**Toxoplasma gondii TGGT1_261950, ATP synthase beta subunit ATP-B**

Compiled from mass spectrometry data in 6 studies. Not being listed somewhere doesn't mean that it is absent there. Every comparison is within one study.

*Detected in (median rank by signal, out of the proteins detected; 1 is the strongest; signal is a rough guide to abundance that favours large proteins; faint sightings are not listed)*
• tachyzoites | #45 of 4400 (3 studies, 34 to 49)
• cultured cells | #42 of 2600 (1 study)

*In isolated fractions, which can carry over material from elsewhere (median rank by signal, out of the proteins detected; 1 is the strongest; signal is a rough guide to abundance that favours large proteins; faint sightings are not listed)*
• tachyzoites, cytoskeleton | #14 of 980 (1 study)

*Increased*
• Toxoplasma gondii infection vs uninfected, in cultured human cells: quantified only in infected (n=6)